**Clostridioides difficile DUF4116 domain-containing protein (CD630_08090) [Q18A04]**

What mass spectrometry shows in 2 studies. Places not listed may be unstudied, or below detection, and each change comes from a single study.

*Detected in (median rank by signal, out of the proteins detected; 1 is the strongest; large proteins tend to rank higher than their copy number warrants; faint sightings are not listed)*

* cultured cells (Clostridioides difficile with Agathobacter rectalis) | rank 990 of 1700 (1 study)
* cultured cells | rank 1300 of 1900 (1 study)

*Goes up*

* co-culture with Agathobacter rectalis vs mono-culture [Clostridioides difficile 630 grown anaerobically in mGAM medium]: 1.5x (n=4)

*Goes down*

* spores vs vegetative cells [spores of Clostridioides difficile 630 vs vegetative cells of Clostridioides difficile 630 grown in culture]: 4.6x (n=3)